Title: Replication factor C subunit 4 (RFC4) in Saccharomyces cerevisiae [P40339]

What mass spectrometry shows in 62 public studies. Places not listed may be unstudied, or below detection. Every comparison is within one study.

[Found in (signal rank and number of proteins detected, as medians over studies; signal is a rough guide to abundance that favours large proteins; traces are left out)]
* cultured cells — rank 1500 of 3500 (55 studies, middle half 1400 to 1800)
* meiotic cells — rank 1700 of 2600 (1 study)

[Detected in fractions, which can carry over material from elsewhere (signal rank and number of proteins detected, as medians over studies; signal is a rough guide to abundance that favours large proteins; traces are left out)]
* cultured cells, 78,000 g pellet — rank 390 of 2800 (1 study)
* cultured cells, nucleus — rank 790 of 3400 (1 study)
* cultured cells, 24,000 g pellet — rank 800 of 3400 (1 study)
* cultured cells, chromatin — rank 1000 of 4300 (2 studies, 840 to 1200)

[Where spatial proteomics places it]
* nucleus — yeast cells

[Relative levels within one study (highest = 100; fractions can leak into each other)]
* fractions of cultured cells: crude membranes 100, whole 59, carbonate-washed membranes 45, ER membranes, Rtn1 immunoisolation 40
* fractions of cultured cells: 78,000 g pellet 100, 24,000 g pellet 50, 12,000 g pellet 34, 1,000 g pellet 32, down to cytosol 27

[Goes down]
* Saccharomyces cerevisiae homogenic eIF4G2-only strain cells grown in SCD medium; H2O2 (0.4 mM, 1 h) vs unstressed, eIF4G2-only strain: quantified only in 4G2h unstressed (n=3)

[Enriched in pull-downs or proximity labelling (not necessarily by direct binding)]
* affinity purifications of Sgo1-6His-3Flag from Saccharomyces cerevisiae cells arrested in benomyl vs affinity purifications from Saccharomyces cerevisiae cells arrested in benomyl; Sgo1-6His-3Flag pull-down vs untagged control: quantified only in wild-type Sgo1 (n=3)
* anti-GFP pull-downs from Saccharomyces cerevisiae cells; GFP-Psf2 pull-down vs untagged control, S phase: 3.8x (n=3)
* anti-GFP pull-downs from Saccharomyces cerevisiae cells; GFP-Psf2 pull-down vs untagged control, hydroxyurea-arrested S phase: 5.1x (n=3)
* cobalt-affinity pull-downs from UV-irradiated Saccharomyces cerevisiae W303 cells; His-Hsc82 pull-down vs untagged strain pull-down: 2.1x (n=3)
* TAP pull-downs from Saccharomyces cerevisiae BY4741 cells grown in YPD; Prp43-TAP pull-down vs untagged control pull-down: quantified only in Prp43-TAP (n=4)

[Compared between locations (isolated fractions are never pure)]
* high-speed sedimentation fractions of cross-linked lysate of Saccharomyces cerevisiae cells expressing Myc-tagged Tpk3; pellet vs supernatant fraction, unstressed: 2.1x higher (n=3)